Bile acids in the liver of mice fed a high-fat western-style diet for 18 months

Mice were kept on a high-fat western-style diet for 18 months, a regimen these researchers had linked to steatohepatitis and liver cancer, in a study testing whether a lanthanide-containing mineral supplement alters bile acid metabolism. This page covers the diet-alone group. The right medial liver lobe was taken together with the gallbladder, and bile acids were measured with a targeted LC-MS/MS panel. Mouse liver makes muricholic acids from chenodeoxycholic acid and conjugates bile acids mainly with taurine rather than glycine.

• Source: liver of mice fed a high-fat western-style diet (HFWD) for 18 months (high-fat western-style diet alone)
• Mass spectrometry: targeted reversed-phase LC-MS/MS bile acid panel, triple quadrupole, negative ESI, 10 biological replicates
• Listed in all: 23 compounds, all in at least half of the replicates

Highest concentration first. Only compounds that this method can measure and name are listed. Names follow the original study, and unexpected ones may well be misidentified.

| metabolite | seen in |
| --- | --- |
| Tauro-beta-muricholic acid | 10/10 |
| Tauro-alpha-muricholic acid | 10/10 |
| Taurocholic acid | 10/10 |
| Taurodeoxycholic acid or Taurochenodeoxycholic acid | 10/10 |
| Taurohyodeoxycholic acid | 10/10 |
| Isolithocholic acid | 10/10 |
| 3alpha,7alpha,12alpha-Trihydroxycholestanoic acid | 10/10 |
| Cholic acid | 8/10 |
| beta-Muricholic acid | 10/10 |
| Omega-muricholic acid | 10/10 |
| alpha-Muricholic acid | 10/10 |
| Chenodeoxycholic acid | 10/10 |
| Deoxycholic acid | 10/10 |
| Taurolithocholic acid | 10/10 |
| Glycocholic acid | 10/10 |
| Lithocholic acid | 7/10 |
| Hyodeoxycholic acid | 9/10 |
| Ursodeoxycholic acid | 10/10 |
| Glycochenodeoxycholic acid | 10/10 |
| Hyocholic acid | 9/10 |
| Glycodeoxycholic acid | 10/10 |
| Glycohyodeoxycholic acid | 10/10 |
| Glycoursodeoxycholic acid | 10/10 |

Taurine-conjugated primary bile acids dominate, led by tauro-beta-muricholic acid, followed by tauro-alpha-muricholic and taurocholic acids, while glycine conjugates are only traces, as expected for mice. Because the gallbladder was included, stored bile contributes to these levels along with the liver tissue itself.